Title: Mitogen-activated protein kinase kinase 2 (MAP2K2), Chlorocebus sabaeus

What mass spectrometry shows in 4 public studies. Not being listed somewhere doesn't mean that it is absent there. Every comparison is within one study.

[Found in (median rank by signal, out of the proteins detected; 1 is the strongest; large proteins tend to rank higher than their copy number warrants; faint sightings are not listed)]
  COS-7 cells: #1300 of 7900 (1 study)
  Vero E6 cells (Chlorocebus sabaeus with Severe acute respiratory syndrome coronavirus 2): #1000 of 4400 (3 studies, 780 to 1900)
  Vero E6 cells: #1100 of 5100 (2 studies, 970 to 1300)